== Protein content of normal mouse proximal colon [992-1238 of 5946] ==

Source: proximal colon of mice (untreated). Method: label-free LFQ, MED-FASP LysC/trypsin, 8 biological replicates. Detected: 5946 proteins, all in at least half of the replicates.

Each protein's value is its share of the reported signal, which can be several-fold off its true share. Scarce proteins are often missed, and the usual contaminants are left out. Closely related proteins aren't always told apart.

992. H2-Ab1 – H-2 class II histocompatibility antigen, A beta chain — 0.018%
993. Ap1m2 – AP-1 complex subunit mu-2 — 0.018%
994. Eif4b – Eukaryotic translation initiation factor 4B — 0.018%
995. Sec23a – Protein transport protein Sec23A — 0.018%
996. Atp12a – Potassium-transporting ATPase alpha chain 2 — 0.018%
997. Gstk1 – Glutathione S-transferase kappa 1 — 0.018%
998. Fkbp2 – Peptidyl-prolyl cis-trans isomerase FKBP2 — 0.018%
999. Add1 – Alpha-adducin — 0.018%
1000. Opa1 – Dynamin-like GTPase OPA1, mitochondrial — 0.018%
1001. Eps8l2 – Epidermal growth factor receptor kinase substrate 8-like protein 2 — 0.018%
1002. Cldn3 – Claudin-3 — 0.018%
1003. Emc1 – ER membrane protein complex subunit 1 — 0.018%
1004. Eif3d – Eukaryotic translation initiation factor 3 subunit D — 0.018%
1005. Eif2s2 – Eukaryotic translation initiation factor 2 subunit 2 — 0.018%
1006. Psmb6 – Proteasome subunit beta type-6 — 0.018%
1007. Gpx2 – Glutathione peroxidase 2 — 0.018%
1008. Ndufb7 – NADH dehydrogenase [ubiquinone] 1 beta subcomplex subunit 7 — 0.018%
1009. Cast – Calpastatin — 0.018%
1010. Cavin2 – Caveolae-associated protein 2 — 0.018%
1011. Tradd – Tumor necrosis factor receptor type 1-associated DEATH domain protein — 0.018%
1012. Glod4 – Glyoxalase domain-containing protein 4 — 0.018%
1013. Ddah1 – N(G),N(G)-dimethylarginine dimethylaminohydrolase 1 — 0.018%
1014. Nipsnap2 – Protein NipSnap homolog 2 — 0.018%
1015. Slc16a1 – Monocarboxylate transporter 1 — 0.018%
1016. Apex1 – DNA repair nuclease/redox regulator APEX1 — 0.018%
1017. Myo5b – Unconventional myosin-Vb — 0.018%
1018. S100a11 – Protein S100-A11 — 0.018%
1019. Ndufa7 – NADH dehydrogenase [ubiquinone] 1 alpha subcomplex subunit 7 — 0.017%
1020. Atp6v1b2 – V-type proton ATPase subunit B, brain isoform — 0.017%
1021. Rnf213 – E3 ubiquitin-protein ligase RNF213 — 0.017%
1022. Tnpo1 – Transportin-1 — 0.017%
1023. Ranbp2 – E3 SUMO-protein ligase RanBP2 — 0.017%
1024. Nsfl1c – NSFL1 cofactor p47 — 0.017%
1025. Pdhb – Pyruvate dehydrogenase E1 component subunit beta, mitochondrial — 0.017%
1026. Caprin1 – Caprin-1 — 0.017%
1027. Ilk – Scaffold protein ILK — 0.017%
1028. Esyt2 – Extended synaptotagmin-2 — 0.017%
1029. H2-D1 – H-2 class I histocompatibility antigen, D-B alpha chain — 0.017%
1030. Sar1a – Small COPII coat GTPase SAR1A — 0.017%
1031. Ech1 – Delta(3,5)-Delta(2,4)-dienoyl-CoA isomerase, mitochondrial — 0.017%
1032. C1galt1c1 – C1GALT1-specific chaperone 1 — 0.017%
1033. Ddx17 – Probable ATP-dependent RNA helicase DDX17 — 0.017%
1034. Ide – Insulin-degrading enzyme — 0.017%
1035. Ptgfrn – Prostaglandin F2 receptor negative regulator — 0.017%
1036. Bag6 – Large proline-rich protein BAG6 — 0.017%
1037. Ruvbl2 – RuvB-like 2 — 0.017%
1038. Psmd12 – 26S proteasome non-ATPase regulatory subunit 12 — 0.017%
1039. Zzef1 – Zinc finger ZZ-type and EF-hand domain-containing protein 1 — 0.017%
1040. Nqo1 – NAD(P)H dehydrogenase [quinone] 1 — 0.017%
1041. Nadk2 – NAD kinase 2, mitochondrial — 0.017%
1042. Sec22b – Vesicle-trafficking protein SEC22b — 0.017%
1043. Pfas – Phosphoribosylformylglycinamidine synthase — 0.017%
1044. Bzw1 – eIF5-mimic protein 2 — 0.017%
1045. Aacs – Acetoacetyl-CoA synthetase — 0.017%
1046. Slc3a2 – Amino acid transporter heavy chain SLC3A2 — 0.017%
1047. Fmo5 – Flavin-containing monooxygenase 5 — 0.017%
1048. Aldh6a1 – Methylmalonate-semialdehyde/malonate-semialdehyde dehydrogenase [acylating], mitochondrial — 0.017%
1049. Sf3b2 – Splicing factor 3B subunit 2 — 0.017%
1050. Psmd7 – 26S proteasome non-ATPase regulatory subunit 7 — 0.017%
1051. Pigs – GPI-anchor transamidase component PIGS — 0.017%
1052. Cpd – Carboxypeptidase D — 0.017%
1053. Sec61b – Protein transport protein Sec61 subunit beta — 0.017%
1054. Dnajb11 – DnaJ homolog subfamily B member 11 — 0.017%
1055. Psmd6 – 26S proteasome non-ATPase regulatory subunit 6 — 0.017%
1056. Rpl30 – Large ribosomal subunit protein eL30 — 0.017%
1057. Gatd3 – Glutamine amidotransferase-like class 1 domain-containing protein 3, mitochondrial — 0.017%
1058. Col18a1 – Collagen alpha-1(XVIII) chain — 0.017%
1059. Rbm39 – RNA-binding protein 39 — 0.017%
1060. Gsta4 – Glutathione S-transferase A4 — 0.017%
1061. Farsb – Phenylalanine--tRNA ligase beta subunit — 0.017%
1062. Camk2d – Calcium/calmodulin-dependent protein kinase type II subunit delta — 0.017%
1063. Prdx3 – Thioredoxin-dependent peroxide reductase, mitochondrial — 0.017%
1064. Slc25a12 – Electrogenic aspartate/glutamate antiporter SLC25A12, mitochondrial — 0.017%
1065. Lbr – Delta(14)-sterol reductase LBR — 0.017%
1066. Gbf1 – Golgi-specific brefeldin A-resistance guanine nucleotide exchange factor 1 — 0.017%
1067. Tmt1a – Methyltransferase like 7A1 — 0.017%
1068. Ubqln1 – Ubiquilin-1 — 0.017%
1069. Ppid – Peptidyl-prolyl cis-trans isomerase D — 0.017%
1070. Fam234a – Protein FAM234A — 0.017%
1071. Pigr – Polymeric immunoglobulin receptor — 0.016%
1072. Ncln – BOS complex subunit NCLN — 0.016%
1073. Top2b – DNA topoisomerase 2-beta — 0.016%
1074. Sec24d – SEC24 homolog D, COPII coat complex component — 0.016%
1075. Naca – Nascent polypeptide-associated complex subunit alpha, muscle-specific form — 0.016%
1076. Atp5f1d – ATP synthase F(1) complex subunit delta, mitochondrial — 0.016%
1077. Pde2a – cGMP-dependent 3',5'-cyclic phosphodiesterase — 0.016%
1078. Surf4 – Surfeit locus protein 4 — 0.016%
1079. Pnpt1 – Polyribonucleotide nucleotidyltransferase 1, mitochondrial — 0.016%
1080. Niban2 – Protein Niban 2 — 0.016%
1081. Zg16 – Zymogen granule membrane protein 16 — 0.016%
1082. Mal2 – Protein MAL2 — 0.016%
1083. Plp2 – Proteolipid protein 2 — 0.016%
1084. Pura – Transcriptional activator protein Pur-alpha — 0.016%
1085. Vps13c – Intermembrane lipid transfer protein VPS13C — 0.016%
1086. Chmp4b – Charged multivesicular body protein 4b — 0.016%
1087. Ruvbl1 – RuvB-like 1 — 0.016%
1088. Vasp – Vasodilator-stimulated phosphoprotein — 0.016%
1089. Ap2a1 – AP-2 complex subunit alpha-1 — 0.016%
1090. Dync1i2 – Cytoplasmic dynein 1 intermediate chain 2 — 0.016%
1091. Pon3 – Serum paraoxonase/lactonase 3 — 0.016%
1092. Ccar2 – Cell cycle and apoptosis regulator protein 2 — 0.016%
1093. Septin11 – Septin-11 — 0.016%
1094. Arfip1 – Arfaptin-1 — 0.016%
1095. Gpd1 – Glycerol-3-phosphate dehydrogenase [NAD(+)], cytoplasmic — 0.016%
1096. Plac8 – Placenta-specific gene 8 protein — 0.016%
1097. Suox – Sulfite oxidase, mitochondrial — 0.016%
1098. Comt – Catechol O-methyltransferase — 0.016%
1099. Man2a1 – Alpha-mannosidase 2 — 0.016%
1100. Sf3a1 – Splicing factor 3A subunit 1 — 0.016%
1101. Gstm3 – Glutathione S-transferase Mu 3 — 0.016%
1102. Maob – Amine oxidase [flavin-containing] B — 0.016%
1103. Pgp – Glycerol-3-phosphate phosphatase — 0.016%
1104. Slc25a4 – ADP/ATP translocase 1 — 0.016%
1105. Clta – Clathrin light chain A — 0.016%
1106. Klk1 – Kallikrein-1 — 0.016%
1107. Gls – Glutaminase kidney isoform, mitochondrial — 0.016%
1108. Mcm2 – DNA replication licensing factor MCM2 — 0.016%
1109. Fubp1 – Far upstream element-binding protein 1 — 0.016%
1110. Top1 – DNA topoisomerase 1 — 0.016%
1111. Mta2 – Metastasis-associated protein MTA2 — 0.016%
1112. Shmt2 – Serine hydroxymethyltransferase, mitochondrial — 0.016%
1113. Tnc – Tenascin — 0.016%
1114. Bspry – B box and SPRY domain-containing protein — 0.016%
1115. Col15a1 – Collagen alpha-1(XV) chain — 0.016%
1116. Ppp1r12a – Protein phosphatase 1 regulatory subunit 12A — 0.016%
1117. Cbr3 – Carbonyl reductase [NADPH] 3 — 0.016%
1118. Asl – Argininosuccinate lyase — 0.016%
1119. Slc27a4 – Long-chain fatty acid transport protein 4 — 0.016%
1120. Capns1 – Calpain small subunit 1 — 0.016%
1121. Pepd – Xaa-Pro dipeptidase — 0.015%
1122. Tgfbi – Transforming growth factor-beta-induced protein ig-h3 — 0.015%
1123. Hnrnpll – Heterogeneous nuclear ribonucleoprotein L-like — 0.015%
1124. Kctd12 – BTB/POZ domain-containing protein KCTD12 — 0.015%
1125. Psmb2 – Proteasome subunit beta type-2 — 0.015%
1126. Aldh1l1 – Cytosolic 10-formyltetrahydrofolate dehydrogenase — 0.015%
1127. Uqcrh – Cytochrome b-c1 complex subunit 6, mitochondrial — 0.015%
1128. Dynll1 – Dynein light chain 1, cytoplasmic — 0.015%
1129. Pitpna – Phosphatidylinositol transfer protein alpha isoform — 0.015%
1130. Ecpas – Proteasome adapter and scaffold protein ECM29 — 0.015%
1131. Mcm5 – DNA replication licensing factor MCM5 — 0.015%
1132. Nup155 – Nuclear pore complex protein Nup155 — 0.015%
1133. Rps27l – Small ribosomal subunit protein eS27-like — 0.015%
1134. Pdlim3 – PDZ and LIM domain protein 3 — 0.015%
1135. Galnt3 – Polypeptide N-acetylgalactosaminyltransferase 3 — 0.015%
1136. Hsd17b8 – (3R)-3-hydroxyacyl-CoA dehydrogenase — 0.015%
1137. Akr1c14 – 3-alpha-hydroxysteroid dehydrogenase type 1 — 0.015%
1138. Tjp3 – Tight junction protein ZO-3 — 0.015%
1139. Cpsf6 – Cleavage and polyadenylation specificity factor subunit 6 — 0.015%
1140. Bak1 – Bcl-2 homologous antagonist/killer — 0.015%
1141. Banf1 – Barrier-to-autointegration factor — 0.015%
1142. Uqcr10 – Cytochrome b-c1 complex subunit 9 — 0.015%, seen in 7 of 8
1143. Cisd3 – CDGSH iron-sulfur domain-containing protein 3, mitochondrial — 0.015%
1144. Papss1 – Bifunctional 3'-phosphoadenosine 5'-phosphosulfate synthase 1 — 0.015%
1145. Mecr – Enoyl-[acyl-carrier-protein] reductase, mitochondrial — 0.015%
1146. Eea1 – Early endosome antigen 1 — 0.015%
1147. C1qbp – Complement component 1 Q subcomponent-binding protein, mitochondrial — 0.015%
1148. Eif3g – Eukaryotic translation initiation factor 3 subunit G — 0.015%
1149. Cluh – Clustered mitochondria protein homolog — 0.015%
1150. Picalm – Phosphatidylinositol-binding clathrin assembly protein — 0.015%
1151. Mpc2 – Mitochondrial pyruvate carrier 2 — 0.015%
1152. Acot7 – Cytosolic acyl coenzyme A thioester hydrolase — 0.015%
1153. Alyref/Alyref2 – THO complex subunit 4 — 0.015%
1154. Fermt2 – Fermitin family homolog 2 — 0.015%
1155. Edc4 – Enhancer of mRNA-decapping protein 4 — 0.015%
1156. Snx2 – Sorting nexin-2 — 0.015%
1157. Hpcal1 – Hippocalcin-like protein 1 — 0.015%
1158. Fbl – rRNA 2'-O-methyltransferase fibrillarin — 0.015%
1159. Duox2 – NAD(P)H oxidase (H2O2-forming) — 0.015%
1160. Rmdn3 – Regulator of microtubule dynamics protein 3 — 0.015%
1161. Endod1 – Endonuclease domain-containing 1 protein — 0.015%
1162. Diaph1 – Protein diaphanous homolog 1 — 0.015%
1163. Ddx46 – Probable ATP-dependent RNA helicase DDX46 — 0.014%
1164. Farsa – Phenylalanine--tRNA ligase alpha subunit — 0.014%
1165. Ilf2 – Interleukin enhancer-binding factor 2 — 0.014%
1166. Arfgef1 – Brefeldin A-inhibited guanine nucleotide-exchange protein 1 — 0.014%
1167. Hprt1 – Hypoxanthine-guanine phosphoribosyltransferase — 0.014%
1168. Supt16h – FACT complex subunit SPT16 — 0.014%
1169. Xpnpep1 – Xaa-Pro aminopeptidase 1 — 0.014%
1170. Fbn1 – Fibrillin-1 — 0.014%
1171. Ap3b1 – AP-3 complex subunit beta-1 — 0.014%
1172. Septin9 – Septin-9 — 0.014%
1173. Smc3 – Structural maintenance of chromosomes protein 3 — 0.014%
1174. Ltbp4 – Latent-transforming growth factor beta-binding protein 4 — 0.014%
1175. Gspt1 – Eukaryotic peptide chain release factor GTP-binding subunit ERF3A — 0.014%
1176. Ctsd – Cathepsin D — 0.014%
1177. Sypl1 – Synaptophysin-like protein 1 — 0.014%
1178. Naga – Alpha-N-acetylgalactosaminidase — 0.014%
1179. Mark2 – Serine/threonine-protein kinase MARK2 — 0.014%
1180. Magt1 – Dolichyl-diphosphooligosaccharide--protein glycosyltransferase subunit MAGT1 — 0.014%
1181. Appl2 – DCC-interacting protein 13-beta — 0.014%
1182. Galk1 – Galactokinase — 0.014%
1183. Sfxn3 – Sideroflexin-3 — 0.014%
1184. Hectd3 – E3 ubiquitin-protein ligase HECTD3 — 0.014%
1185. Ilvbl – 2-hydroxyacyl-CoA lyase 2 — 0.014%
1186. Rbm47 – RNA-binding protein 47 — 0.014%
1187. Asah1 – Acid ceramidase — 0.014%
1188. Cd38 – ADP-ribosyl cyclase/cyclic ADP-ribose hydrolase 1 — 0.014%
1189. Api5 – Apoptosis inhibitor 5 — 0.014%
1190. Dhrs11 – Dehydrogenase/reductase SDR family member 11 — 0.014%
1191. Ube2v1 – Ubiquitin-conjugating enzyme E2 variant 1 — 0.014%
1192. Syne2 – Nesprin-2 — 0.014%
1193. Xdh – Xanthine dehydrogenase/oxidase — 0.014%
1194. Apool – MICOS complex subunit Mic27 — 0.014%
1195. Chp1 – Calcineurin B homologous protein 1 — 0.014%
1196. Dbt – Lipoamide acyltransferase component of branched-chain alpha-keto acid dehydrogenase complex, mitochondrial — 0.014%
1197. Sarnp – SAP domain-containing ribonucleoprotein — 0.014%
1198. Mug1 – Murinoglobulin-1 — 0.014%
1199. Ush1c – Harmonin — 0.014%
1200. Nedd4 – E3 ubiquitin-protein ligase NEDD4 — 0.014%
1201. Hmgn2 – Non-histone chromosomal protein HMG-17 — 0.014%
1202. Klc4 – Kinesin light chain 4 — 0.014%
1203. Gdpd1 – Lysophospholipase D GDPD1 — 0.014%
1204. Tmpo – Lamina-associated polypeptide 2, isoforms alpha/zeta — 0.014%
1205. Ndufb8 – NADH dehydrogenase [ubiquinone] 1 beta subcomplex subunit 8, mitochondrial — 0.014%
1206. Pon2 – Serum paraoxonase/arylesterase 2 — 0.014%
1207. Eml4 – Echinoderm microtubule-associated protein-like 4 — 0.014%
1208. Eif6 – Eukaryotic translation initiation factor 6 — 0.014%
1209. Rangap1 – Ran GTPase-activating protein 1 — 0.014%
1210. Kpna6 – Importin subunit alpha-7 — 0.014%
1211. Ssrp1 – FACT complex subunit SSRP1 — 0.014%
1212. Myh10 – Myosin-10 — 0.014%
1213. Isoc1 – Isochorismatase domain-containing protein 1 — 0.014%
1214. Ptges2 – Prostaglandin E synthase 2 — 0.014%
1215. Col1a2 – Collagen alpha-2(I) chain — 0.014%
1216. Ctbp1 – C-terminal-binding protein 1 — 0.014%
1217. Prkag1 – 5'-AMP-activated protein kinase subunit gamma-1 — 0.014%
1218. Ndufb5 – NADH dehydrogenase [ubiquinone] 1 beta subcomplex subunit 5, mitochondrial — 0.014%
1219. Nmt1 – Glycylpeptide N-tetradecanoyltransferase 1 — 0.014%
1220. Plxnb2 – Plexin-B2 — 0.014%
1221. Cbs – Cystathionine beta-synthase — 0.014%
1222. Ndufb6 – NADH dehydrogenase [ubiquinone] 1 beta subcomplex subunit 6 — 0.014%
1223. RTRAF – RNA transcription, translation and transport factor protein — 0.014%
1224. Scrib – Protein scribble homolog — 0.014%
1225. Ttll12 – Tubulin--tyrosine ligase-like protein 12 — 0.013%
1226. Hmga1 – High mobility group protein HMG-I/HMG-Y — 0.013%
1227. Heph – Hephaestin — 0.013%
1228. Ranbp1 – Ran-specific GTPase-activating protein — 0.013%
1229. Acaca – Acetyl-CoA carboxylase 1 — 0.013%
1230. Snrpd2 – Small nuclear ribonucleoprotein Sm D2 — 0.013%
1231. Prkcd – Protein kinase C delta type — 0.013%
1232. Psmc1 – 26S proteasome regulatory subunit 4 — 0.013%
1233. Chd2 – Chromodomain-helicase-DNA-binding protein 2 — 0.013%, seen in 7 of 8
1234. Dnajc13 – DnaJ heat shock protein family (Hsp40) member C13 — 0.013%
1235. Smc1a – Structural maintenance of chromosomes protein 1A — 0.013%
1236. Tomm70 – Mitochondrial import receptor subunit TOM70 — 0.013%
1237. Tjp2 – Tight junction protein 2 — 0.013%
1238. Cog1 – Conserved oligomeric Golgi complex subunit 1 — 0.013%